Title: Proteome of human HG-3 CLL cells under DMSO vehicle (resistance model 2 parental culture) [1-249 of 3742]

The HG-3 line comes from a patient with chronic lymphocytic leukaemia and was immortalised by Epstein–Barr virus. These are the fludarabine-sensitive cells kept in parallel with a line selected by continuous exposure to fludarabine, here treated with 0.1% DMSO vehicle for 24 hours and analysed by SWATH mass spectrometry.

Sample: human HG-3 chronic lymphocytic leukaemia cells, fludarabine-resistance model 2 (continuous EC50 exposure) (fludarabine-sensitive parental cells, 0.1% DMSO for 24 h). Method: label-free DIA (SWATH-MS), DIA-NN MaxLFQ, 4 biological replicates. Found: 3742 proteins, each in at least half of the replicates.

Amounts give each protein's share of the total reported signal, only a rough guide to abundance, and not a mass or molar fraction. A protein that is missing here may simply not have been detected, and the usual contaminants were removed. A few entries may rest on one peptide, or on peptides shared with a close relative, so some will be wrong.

NPM1 [P06748]: 9600 ppm
LDHA [P00338]: 8900 ppm
ENO1 [P06733]: 7900 ppm
PFN1 [P07737]: 7500 ppm
PKM [P14618]: 5900 ppm
EEF2 [P13639]: 5400 ppm
HSPD1 [P10809]: 4900 ppm
HNRNPK [P61978]: 4800 ppm
HSPE1 [P61604]: 4600 ppm
PPIA [P62937]: 4500 ppm
HSP90AA1 [P07900]: 4200 ppm
NCL [P19338]: 4000 ppm
ARHGDIB [P52566]: 3900 ppm
ATP5F1B [P06576]: 3800 ppm
HSPA8 [P11142]: 3500 ppm
PGK1 [P00558]: 3400 ppm
RPS3 [P23396]: 3400 ppm
ALDOA [P04075]: 3300 ppm
CORO1A [P31146]: 3300 ppm
HSPA5 [P11021]: 3200 ppm
SUB1 [P53999]: 3100 ppm
RPL22 [P35268]: 3100 ppm
ATP5F1A [P25705]: 3000 ppm
YWHAE [P62258]: 3000 ppm
PTMA [P06454]: 3000 ppm
ANXA6 [P08133]: 2900 ppm
EIF4A1 [P60842]: 2900 ppm
RPS25 [P62851]: 2900 ppm
HSP90AB1 [P08238]: 2800 ppm
RPLP2 [P05387]: 2800 ppm
HNRNPM [P52272]: 2800 ppm
HSP90B1 [P14625]: 2700 ppm
LGALS1 [P09382]: 2700 ppm
HSPA9 [P38646]: 2600 ppm
B2M [P61769]: 2600 ppm
RPSA [P08865]: 2600 ppm
RPS28 [P62857]: 2500 ppm
CFL1 [P23528]: 2400 ppm
MDH2 [P40926]: 2400 ppm
RPS4X [P62701]: 2300 ppm
FLNA [P21333]: 2300 ppm
HNRNPA2B1 [P22626]: 2300 ppm
SLC25A5 [P05141]: 2200 ppm
TXN [P10599]: 2200 ppm
GAPDH [P04406]: 2200 ppm
CCT4 [P50991]: 2200 ppm
PDIA3 [P30101]: 2200 ppm
RPL8 [P62917]: 2200 ppm
TUBB4B [P68371]: 2100 ppm
ATP5MG [O75964]: 2100 ppm
PCBP2 [Q15366]: 2100 ppm
RPS16 [P62249]: 2100 ppm
RPL7 [P18124]: 2000 ppm
RPS2 [P15880]: 2000 ppm
PSME1 [Q06323]: 2000 ppm
LDHB [P07195]: 2000 ppm
PACS1 [Q6VY07]: 2000 ppm
NAP1L1 [P55209]: 2000 ppm
RPL6 [Q02878]: 2000 ppm
ARPC5 [O15511]: 2000 ppm
ATIC [P31939]: 2000 ppm
RAN [P62826]: 2000 ppm
PARK7 [Q99497]: 1900 ppm
PHB1 [P35232]: 1900 ppm
SHMT2 [P34897]: 1900 ppm
HNRNPU [Q00839]: 1900 ppm
LCP1 [P13796]: 1900 ppm
PHB2 [Q99623]: 1900 ppm
AHCY [P23526]: 1900 ppm
RPL30 [P62888]: 1800 ppm
TMSB4X [P62328]: 1800 ppm
ILF2 [Q12905]: 1800 ppm
MDH1 [P40925]: 1800 ppm
RANBP2 [P49792]: 1800 ppm
RPL4 [P36578]: 1800 ppm
RPS11 [P62280]: 1800 ppm
AK2 [P54819]: 1800 ppm
RPL3 [P39023]: 1800 ppm
SFPQ [P23246]: 1800 ppm
STMN1 [P16949]: 1800 ppm
RPL10A [P62906]: 1800 ppm
PGD [P52209]: 1700 ppm
VCP [P55072]: 1700 ppm
RPS15A [P62244]: 1700 ppm
HLA-DRA [P01903]: 1600 ppm
PPA1 [Q15181]: 1600 ppm
RPS19 [P39019]: 1600 ppm
ARPC4 [P59998]: 1600 ppm
RPS8 [P62241]: 1600 ppm
RPS21 [P63220]: 1600 ppm
RPS3A [P61247]: 1600 ppm
RPL12 [P30050]: 1600 ppm
SNRPD3 [P62318]: 1500 ppm
RPS14 [P62263]: 1500 ppm
CCT3 [P49368]: 1500 ppm
WDR1 [O75083]: 1500 ppm
VIM [P08670]: 1500 ppm
TCP1 [P17987]: 1500 ppm
SYNCRIP [O60506]: 1500 ppm
RPL15 [P61313]: 1500 ppm
FBL [P22087]: 1500 ppm
PAICS [P22234]: 1500 ppm
NCOA3 [Q9Y6Q9]: 1500 ppm
MYH9 [P35579]: 1500 ppm
PRDX1 [Q06830]: 1500 ppm
LMNB1 [P20700]: 1500 ppm
RRBP1 [Q9P2E9]: 1500 ppm
PEBP1 [P30086]: 1400 ppm
CLTC [Q00610]: 1400 ppm
ARHGDIA [P52565]: 1400 ppm
CCT2 [P78371]: 1400 ppm
FXN [Q16595]: 1400 ppm
TUFM [P49411]: 1400 ppm
PRDX6 [P30041]: 1400 ppm
RPL18 [Q07020]: 1400 ppm
SKP1 [P63208]: 1400 ppm
VDAC2 [P45880]: 1400 ppm
RPS6 [P62753]: 1400 ppm
TPI1 [P60174]: 1400 ppm
PDIA6 [Q15084]: 1400 ppm
RPL31 [P62899]: 1300 ppm
EIF4H [Q15056]: 1300 ppm
LSM8 [O95777]: 1300 ppm
CCT8 [P50990]: 1300 ppm
CCT6A [P40227]: 1300 ppm
TALDO1 [P37837]: 1300 ppm
LAP3 [P28838]: 1300 ppm
RPS23 [P62266]: 1300 ppm
VDAC1 [P21796]: 1300 ppm
RAB7A [P51149]: 1300 ppm
HNRNPF [P52597]: 1300 ppm
EEF1D [P29692]: 1300 ppm
XRCC5 [P13010]: 1300 ppm
KHSRP [Q92945]: 1300 ppm
RPS5 [P46782]: 1300 ppm
ACTR3 [P61158]: 1300 ppm
P4HB [P07237]: 1300 ppm
RANBP1 [P43487]: 1200 ppm
CALR [P27797]: 1200 ppm
CANX [P27824]: 1200 ppm
ELAVL1 [Q15717]: 1200 ppm
GOT2 [P00505]: 1200 ppm
CDC42 [P60953]: 1200 ppm
TBC1D23 [Q9NUY8]: 1200 ppm
MTHFD1 [P11586]: 1200 ppm
TFRC [P02786]: 1200 ppm
CLIC1 [O00299]: 1200 ppm
ATP1A1 [P05023]: 1200 ppm
RPL29 [P47914]: 1200 ppm
PGAM1 [P18669]: 1200 ppm
FASN [P49327]: 1200 ppm
RAB11FIP1 [Q6WKZ4]: 1200 ppm
SNRNP70 [P08621]: 1200 ppm
TKT [P29401]: 1200 ppm
PARP1 [P09874]: 1200 ppm
TAGLN2 [P37802]: 1200 ppm
CS [O75390]: 1200 ppm
AHSA1 [O95433]: 1100 ppm
SSBP1 [Q04837]: 1100 ppm
RPL27 [P61353]: 1100 ppm
ILF3 [Q12906]: 1100 ppm
ACOT7 [O00154]: 1100 ppm
RACK1 [P63244]: 1100 ppm
NCF2 [P19878]: 1100 ppm
PSMB6 [P28072]: 1100 ppm
RPL13 [P26373]: 1100 ppm
CHMP4A [Q9BY43]: 1100 ppm
YWHAB [P31946]: 1100 ppm
LMNA [P02545]: 1100 ppm
RPRD2 [Q5VT52]: 1100 ppm
FEN1 [P39748]: 1100 ppm
RPS10 [P46783]: 1100 ppm
SEPTIN9 [Q9UHD8]: 1100 ppm
RPL14 [P50914]: 1100 ppm
GART [P22102]: 1100 ppm
XRCC6 [P12956]: 1100 ppm
RPL34 [P49207]: 1100 ppm
DUT [P33316]: 1100 ppm
IMPDH2 [P12268]: 1100 ppm
LSM3 [P62310]: 1100 ppm
NONO [Q15233]: 1000 ppm
SON [P18583]: 1000 ppm
HNRNPR [O43390]: 1000 ppm
PTBP1 [P26599]: 1000 ppm
ANP32B [Q92688]: 1000 ppm
PRDX5 [P30044]: 1000 ppm
CCT5 [P48643]: 1000 ppm
KPNB1 [Q14974]: 1000 ppm
FKBP1A [P62942]: 1000 ppm
FUBP1 [Q96AE4]: 1000 ppm
WARS1 [P23381]: 1000 ppm
RPLP1 [P05386]: 1000 ppm
RPL7A [P62424]: 1000 ppm
UBA1 [P22314]: 1000 ppm
MSN [P26038]: 990 ppm
CAPZB [P47756]: 990 ppm
RPL28 [P46779]: 990 ppm
YWHAG [P61981]: 980 ppm
SLC25A6 [P12236]: 980 ppm
MT-CO2 [P00403]: 970 ppm
SRSF3 [P84103]: 970 ppm
RNH1 [P13489]: 970 ppm
IDH3A [P50213]: 970 ppm
HNRNPH1 [P31943]: 970 ppm
PPP2R1A [P30153]: 970 ppm
GSTO1 [P78417]: 970 ppm
EEF1B2 [P24534]: 950 ppm
RPS18 [P62269]: 950 ppm
RPS9 [P46781]: 950 ppm
CCT7 [Q99832]: 940 ppm
PSMA5 [P28066]: 940 ppm
RPL35 [P42766]: 940 ppm
EIF6 [P56537]: 930 ppm
DHX9 [Q08211]: 930 ppm
MCM2 [P49736]: 920 ppm
FABP5 [Q01469]: 920 ppm
PSMA1 [P25786]: 910 ppm
TUBB [P07437]: 910 ppm
PA2G4 [Q9UQ80]: 910 ppm
HSD17B10 [Q99714]: 910 ppm
TMEM109 [Q9BVC6]: 900 ppm
CRYZ [Q08257]: 900 ppm
GPI [P06744]: 890 ppm
DARS1 [P14868]: 890 ppm
TPM4 [P67936]: 890 ppm
HYOU1 [Q9Y4L1]: 890 ppm
RPL11 [P62913]: 880 ppm
RAB14 [P61106]: 880 ppm
RPL35A [P18077]: 880 ppm
BICD2 [Q8TD16]: 870 ppm, detected in 3 of 4
MCM5 [P33992]: 870 ppm
TRIM28 [Q13263]: 870 ppm
NUTF2 [P61970]: 870 ppm
HADHB [P55084]: 870 ppm
ERP29 [P30040]: 860 ppm
HLA-DRB1 [P01911]: 860 ppm
CSE1L [P55060]: 860 ppm
SRSF9 [Q13242]: 860 ppm
RPS24 [P62847]: 850 ppm
PCNA [P12004]: 850 ppm
HNRNPL [P14866]: 840 ppm
GDI2 [P50395]: 840 ppm
VPS18 [Q9P253]: 840 ppm
PNP [P00491]: 830 ppm
OLA1 [Q9NTK5]: 830 ppm
ACP1 [P24666]: 830 ppm
ATP5PO [P48047]: 830 ppm
CACYBP [Q9HB71]: 830 ppm
EPRS1 [P07814]: 830 ppm

Nucleophosmin, glycolytic enzymes, HSP90 and ribosomal proteins dominate, a profile typical of proliferating cells. Coronin-1A reflects the line's haematopoietic origin.